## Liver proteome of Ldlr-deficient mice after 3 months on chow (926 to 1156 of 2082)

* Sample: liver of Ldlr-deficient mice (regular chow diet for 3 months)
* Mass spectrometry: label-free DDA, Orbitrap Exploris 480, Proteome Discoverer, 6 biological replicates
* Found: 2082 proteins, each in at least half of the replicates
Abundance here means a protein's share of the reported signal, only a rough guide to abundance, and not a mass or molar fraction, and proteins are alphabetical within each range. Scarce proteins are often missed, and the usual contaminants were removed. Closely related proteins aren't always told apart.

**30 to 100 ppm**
{"gene": "Aacs", "accession": "Q9D2R0"}
{"gene": "Abce1", "accession": "P61222"}
{"gene": "Abcg2", "accession": "A0A0R4J0B6"}
{"gene": "Acad10", "accession": "Q8K370"}
{"gene": "Acot1", "accession": "O55137"}
{"gene": "Acot12", "accession": "Q9DBK0"}
{"gene": "Acp1", "accession": "Q561M1"}
{"gene": "Acp5", "accession": "Q05117"}
{"gene": "Acsm3", "accession": "Q3UNX5"}
{"gene": "Actn1", "accession": "A1BN54"}
{"gene": "Ahsa1", "accession": "Q8BK64"}
{"gene": "Ahsg", "accession": "A0A338P7H5"}
{"gene": "Akr1c12", "accession": "Q9JLI0"}
{"gene": "Akr1e2", "accession": "Q9DCT1"}
{"gene": "Alyref", "accession": "O08583"}
{"gene": "Amt", "accession": "Q8CFA2"}
{"gene": "Amy2a5", "accession": "P00688"}
{"gene": "Anp32a", "accession": "O35381"}
{"gene": "Anpep", "accession": "P97449"}
{"gene": "Anxa2", "accession": "P07356"}
{"gene": "Ap2a2", "accession": "P17427"}
{"gene": "Ap2b1", "accession": "H3BKM0"}
{"gene": "Apoc3", "accession": "E9QP56"}
{"gene": "Arpc1b", "accession": "Q9WV32"}
{"gene": "Arpc2", "accession": "Q9CVB6"}
{"gene": "Arpc5", "accession": "Q9CPW4"}
{"gene": "Aspg", "accession": "A0JNU3"}
{"gene": "Bcap31", "accession": "Q61335"}
{"gene": "Blvra", "accession": "Q9CY64"}
{"gene": "C1qbp", "accession": "O35658"}
{"gene": "Ca2", "accession": "P00920"}
{"gene": "Cald1", "accession": "E9QA15"}
{"gene": "Caprin1", "accession": "Q60865"}
{"gene": "Capza1", "accession": "P47753"}
{"gene": "Ccdc47", "accession": "Q9D024"}
{"gene": "Ccs", "accession": "Q9WU84"}
{"gene": "Ces1c", "accession": "P23953"}
{"gene": "Clic4", "accession": "Q9QYB1"}
{"gene": "Cltb", "accession": "Q6IRU5"}
{"gene": "Clybl", "accession": "Q8R4N0"}
{"gene": "Cope", "accession": "O89079"}
{"gene": "Coro1b", "accession": "Q9WUM3"}
{"gene": "Cpq", "accession": "A0A2I3BS14"}
{"gene": "Cttn", "accession": "Q60598"}
{"gene": "Cyp2b10", "accession": "Q9WUD0"}
{"gene": "Cyp2c67", "accession": "Q569X9"}
{"gene": "Cyp4f14", "accession": "Q9EP75"}
{"gene": "Cyp51a1", "accession": "Q8K0C4"}
{"gene": "Dad1", "accession": "P61804"}
{"gene": "Ddb1", "accession": "Q3U1J4"}
{"gene": "Ddc", "accession": "O88533"}
{"gene": "Dglucy", "accession": "E9QMK9"}
{"gene": "Dnaja3", "accession": "Q99M87"}
{"gene": "Dpp3", "accession": "Q99KK7"}
{"gene": "Efhd2", "accession": "Q9D8Y0"}
{"gene": "Eif2a", "accession": "Q8BJW6"}
{"gene": "Eif2s3x", "accession": "Q9Z0N1"}
{"gene": "Eif3d", "accession": "O70194"}
{"gene": "Eif3e", "accession": "P60229"}
{"gene": "Eif3f", "accession": "Q9DCH4"}
{"gene": "Eif3g", "accession": "Q9Z1D1"}
{"gene": "Eif3l", "accession": "Q8QZY1"}
{"gene": "Eif4a2", "accession": "P10630"}
{"gene": "Eif4b", "accession": "Q8BGD9"}
{"gene": "Eif4e", "accession": "P63073"}
{"gene": "Eif5", "accession": "P59325"}
{"gene": "Elavl1", "accession": "P70372"}
{"gene": "Endog", "accession": "O08600"}
{"gene": "Erap1", "accession": "Q9EQH2"}
{"gene": "Erh", "accession": "P84089"}
{"gene": "Etf1", "accession": "Q8BWY3"}
{"gene": "Etnppl", "accession": "Q8BWU8"}
{"gene": "Fads2", "accession": "Q9Z0R9"}
{"gene": "Fahd2a", "accession": "Q3TC72"}
{"gene": "Fam162a", "accession": "Q9D6U8"}
{"gene": "Fdxr", "accession": "Q61578"}
{"gene": "Fkbp1a", "accession": "P26883"}
{"gene": "Fkbp4", "accession": "P30416"}
{"gene": "Fn1", "accession": "A0A087WS56"}
{"gene": "Gaa", "accession": "P70699"}
{"gene": "Gchfr", "accession": "P99025"}
{"gene": "Gck", "accession": "P52792"}
{"gene": "Gdi1", "accession": "P50396"}
{"gene": "Ggcx", "accession": "Q9QYC7"}
{"gene": "Glrx5", "accession": "Q80Y14"}
{"gene": "Gmfb", "accession": "A0A2I3BPS1"}
{"gene": "Gmppb", "accession": "Q8BTZ7"}
{"gene": "Gne", "accession": "Q3UW64"}
{"gene": "Gphn", "accession": "Q8BUV3"}
{"gene": "H1-2", "accession": "P15864"}
{"gene": "H2-D1", "accession": "P01899"}
{"gene": "H2-K1", "accession": "P01901"}
{"gene": "Hdhd2", "accession": "Q3UGR5"}
{"gene": "Hebp1", "accession": "Q9R257"}
{"gene": "Hexa", "accession": "P29416"}
{"gene": "Hnrnpab", "accession": "Q80XR6"}
{"gene": "Hnrnpd", "accession": "Q60668"}
{"gene": "Hp1bp3", "accession": "Q3TEA8"}
{"gene": "Hsd3b7", "accession": "Q9EQC1"}
{"gene": "Hsdl2", "accession": "Q2TPA8"}
{"gene": "Hspa1a", "accession": "Q61696"}
{"gene": "Hsph1", "accession": "E9Q0U7"}
{"gene": "Hykk", "accession": "Q5U5V2"}
{"gene": "Iars1", "accession": "Q8BU30"}
{"gene": "Iars2", "accession": "Q8BIJ6"}
{"gene": "Igtp", "accession": "Q9DCE9"}
{"gene": "Impa1", "accession": "Q924B0"}
{"gene": "Irgm1", "accession": "Q60766"}
{"gene": "Itgb1", "accession": "P09055"}
{"gene": "Itpa", "accession": "Q9D892"}
{"gene": "Iyd", "accession": "Q9DCX8"}
{"gene": "Kars1", "accession": "Q99MN1"}
{"gene": "Kpnb1", "accession": "P70168"}
{"gene": "L2hgdh", "accession": "Q91YP0"}
{"gene": "Lars1", "accession": "Q8BMJ2"}
{"gene": "Lman2", "accession": "Q9DBH5"}
{"gene": "Lmnb1", "accession": "P14733"}
{"gene": "Lmnb2", "accession": "P21619"}
{"gene": "Manf", "accession": "Q80ZP8"}
{"gene": "Mat2a", "accession": "Q3THS6"}
{"gene": "Mcee", "accession": "Q9D1I5"}
{"gene": "Mrpl12", "accession": "Q9DB15"}
{"gene": "Mtdh", "accession": "Q80WJ7"}
{"gene": "Mtfr1l", "accession": "D6RCX5"}
{"gene": "Mtpn", "accession": "P62774"}
{"gene": "Myo1b", "accession": "P46735"}
{"gene": "Nat2", "accession": "P50295"}
{"gene": "Naxe", "accession": "Q8K4Z3"}
{"gene": "Ncln", "accession": "Q8VCM8"}
{"gene": "Ndufa1", "accession": "O35683"}
{"gene": "Ndufb3", "accession": "Q9CQZ6"}
{"gene": "Ndufs4", "accession": "Q9CXZ1"}
{"gene": "Nedd8", "accession": "P29595"}
{"gene": "Nfs1", "accession": "Q9Z1J3"}
{"gene": "Nomo1", "accession": "Q6GQT9"}
{"gene": "Nono", "accession": "Q99K48"}
{"gene": "Nucb1", "accession": "Q02819"}
{"gene": "Nudt12", "accession": "Q9DCN1"}
{"gene": "ObI1", "accession": "E9Q8G5"}
{"gene": "Opa1", "accession": "P58281"}
{"gene": "Pcbd2", "accession": "A0A0R4J1R7"}
{"gene": "Pcbp2", "accession": "Q61990"}
{"gene": "Pcyox1", "accession": "Q9CQF9"}
{"gene": "Pdcd5", "accession": "P56812"}
{"gene": "Pdcd6", "accession": "P12815"}
{"gene": "Pdhx", "accession": "Q8BKZ9"}
{"gene": "Pdlim1", "accession": "O70400"}
{"gene": "Pgrmc2", "accession": "Q80UU9"}
{"gene": "Pon3", "accession": "Q62087"}
{"gene": "Ppid", "accession": "Q9CR16"}
{"gene": "Prkaca", "accession": "P05132"}
{"gene": "Prkar2a", "accession": "A0A0A6YX73"}
{"gene": "Psmb5", "accession": "O55234"}
{"gene": "Psmd1", "accession": "Q3TXS7"}
{"gene": "Psmd14", "accession": "O35593"}
{"gene": "Psmd3", "accession": "P14685"}
{"gene": "Psmd4", "accession": "O35226"}
{"gene": "Psmd5", "accession": "Q8BJY1"}
{"gene": "Psmd6", "accession": "Q99JI4"}
{"gene": "Qars", "accession": "D3Z158"}
{"gene": "Rab10", "accession": "P61027"}
{"gene": "Rab2a", "accession": "P53994"}
{"gene": "Rad23b", "accession": "P54728"}
{"gene": "Rbmxl1", "accession": "Q91VM5"}
{"gene": "Rhoa", "accession": "Q9QUI0"}
{"gene": "Rmdn1", "accession": "Q9DCV4"}
{"gene": "Rnf181", "accession": "Q9CY62"}
{"gene": "Rps12", "accession": "P63323"}
{"gene": "RTRAF", "accession": "Q9CQE8"}
{"gene": "Ruvbl2", "accession": "Q9WTM5"}
{"gene": "Samm50", "accession": "Q8BGH2"}
{"gene": "Sars", "accession": "Q8C483"}
{"gene": "Sbds", "accession": "P70122"}
{"gene": "Scarb1", "accession": "Q61009"}
{"gene": "Scfd1", "accession": "Q8BRF7"}
{"gene": "Scpep1", "accession": "Q920A5"}
{"gene": "Scrn2", "accession": "Q8VCA8"}
{"gene": "Sdf2l1", "accession": "Q9ESP1"}
{"gene": "Sec11a", "accession": "D3YWT0"}
{"gene": "Sec61a1", "accession": "P61620"}
{"gene": "Sec61g", "accession": "P60060"}
{"gene": "Septin2", "accession": "P42208"}
{"gene": "Septin7", "accession": "E9Q1G8"}
{"gene": "Septin9", "accession": "Q80UG5"}
{"gene": "Serbp1", "accession": "Q9CY58"}
{"gene": "Serpina1b", "accession": "P22599"}
{"gene": "Set", "accession": "A2BE93"}
{"gene": "Slc10a1", "accession": "O08705"}
{"gene": "Slc25a11", "accession": "Q9CR62"}
{"gene": "Slc38a3", "accession": "Q9DCP2"}
{"gene": "Snrpa", "accession": "Q62189"}
{"gene": "Snrpd2", "accession": "P62317"}
{"gene": "Snrpd3", "accession": "P62320"}
{"gene": "Sntb1", "accession": "Q99L88"}
{"gene": "Spcs2", "accession": "A0A140LHR3"}
{"gene": "Sptbn2", "accession": "Q68FG2"}
{"gene": "Srm", "accession": "Q64674"}
{"gene": "Srp68", "accession": "Q8BMA6"}
{"gene": "Srpra", "accession": "Q9DBG7"}
{"gene": "Srprb", "accession": "P47758"}
{"gene": "Srsf7", "accession": "Q8BL97"}
{"gene": "Ssr3", "accession": "Q9DCF9"}
{"gene": "Stbd1", "accession": "Q8C7E7"}
{"gene": "Stoml2", "accession": "Q99JB2"}
{"gene": "Strap", "accession": "Q9Z1Z2"}
{"gene": "Tagln2", "accession": "Q9WVA4"}
{"gene": "Tardbp", "accession": "A0A087WR97"}
{"gene": "Tecr", "accession": "Q9CY27"}
{"gene": "Tfam", "accession": "A0A0R4J1N9"}
{"gene": "Tfg", "accession": "Q9Z1A1"}
{"gene": "Thnsl2", "accession": "Q80W22"}
{"gene": "Timm44", "accession": "O35857"}
{"gene": "Tmed9", "accession": "Q99KF1"}
{"gene": "Tmem30a", "accession": "Q8VEK0"}
{"gene": "Tmod3", "accession": "Q9JHJ0"}
{"gene": "Tpm1", "accession": "G5E8R2"}
{"gene": "Tpmt", "accession": "O55060"}
{"gene": "Ttc39c", "accession": "A0A3Q4EGC9"}
{"gene": "Txnrd1", "accession": "Q9JMH6"}
{"gene": "Ube2n", "accession": "P61089"}
{"gene": "Ufc1", "accession": "Q9CR09"}
{"gene": "Ufl1", "accession": "Q8CCJ3"}
{"gene": "Urad", "accession": "Q283N4"}
{"gene": "Uso1", "accession": "Q9Z1Z0"}
{"gene": "Usp14", "accession": "E9PYI8"}
{"gene": "Usp5", "accession": "P56399"}
{"gene": "Vamp3", "accession": "P63024"}
{"gene": "Vapa", "accession": "Q9WV55"}
{"gene": "Vat1", "accession": "Q62465"}
{"gene": "Vtn", "accession": "P29788"}
{"gene": "Ywhah", "accession": "P68510"}